Cold shock protein 1 (CSP1), Arabidopsis thaliana

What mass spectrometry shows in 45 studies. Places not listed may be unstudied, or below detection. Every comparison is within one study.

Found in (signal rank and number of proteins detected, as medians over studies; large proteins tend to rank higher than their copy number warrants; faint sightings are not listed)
* mature pollen | no. 360 of 3700 (1 study)
* cultured cells | no. 560 of 3500 (3 studies, 510 to 1100)
* cell suspension culture | no. 840 of 4800 (1 study)
* seed | no. 1300 of 4600 (2 studies, 710 to 1800)
* dry seed | no. 1200 of 2800 (1 study)
* embryo | no. 1100 of 1900 (1 study)
* seedling | no. 1700 of 4500 (12 studies, middle half 1100 to 2100)
* leaf epidermis (Arabidopsis thaliana with Fusarium graminearum) | no. 1700 of 3600 (1 study)
* leaf epidermis | no. 1700 of 3700 (1 study)
* shoot | no. 2000 of 4400 (3 studies, 1800 to 2800)
* whole plant | no. 2100 of 4600 (5 studies, 1100 to 2900)
* root | no. 2700 of 6200 (4 studies, 1400 to 5100)
* leaf | no. 1900 of 3100 (4 studies, 1300 to 2100)
* rosette | no. 1900 of 3100 (4 studies, 450 to 3800)

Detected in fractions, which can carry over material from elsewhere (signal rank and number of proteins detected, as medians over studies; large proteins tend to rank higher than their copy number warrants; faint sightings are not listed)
* seed, polysomes | no. 880 of 5300 (1 study)
* seed, monosomes | no. 1000 of 6300 (1 study)
* cell suspension culture, soluble fraction | no. 1500 of 6000 (1 study)

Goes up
* 6-day-old Arabidopsis thaliana Col-0 seedlings | lincomycin vs untreated, in Col-0 | 1.9x (n=3)

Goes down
* seeds of Arabidopsis thaliana accession Cvi-0 | imbibed (48 h) vs after-ripened seeds, monosomal fraction | 2.9x (n=3)
* Arabidopsis thaliana cell suspension cultures | light-grown vs dark-grown | 1.9x (n=4)
* Arabidopsis thaliana Col-0 plants | nitrogen starvation vs control with nitrogen | 3.2x (n=4)
* Arabidopsis thaliana plants | carbon starvation vs control with carbon, in atg5 knockout | 1.6x (n=4)
* Arabidopsis thaliana plants | nitrogen starvation vs control with nitrogen, in atg5 knockout | 2.8x (n=4)
* Arabidopsis thaliana plants | carbon starvation vs control with carbon, in atg7 knockout | 1.9x (n=4); this study has 2 more such comparisons

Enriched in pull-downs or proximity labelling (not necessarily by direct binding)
* oligo(dT) RNA interactome capture pull-downs from leaves of mature Arabidopsis thaliana Col-0 plants | UV crosslinked vs non-crosslinked oligo(dT) capture | 150x (n=4)
* anti-GFP pull-downs from Arabidopsis thaliana seedlings | GFP-FREE1 pull-down vs GFP alone | quantified only in GFP-FREE1 (n=3)
* streptavidin bead pull-downs of nucleoplasmic extracts from aerial parts of 14-day-old Arabidopsis thaliana Col-0 plants | pri-miR159a stem-loop RNA pull-down vs empty beads | 31x (n=4)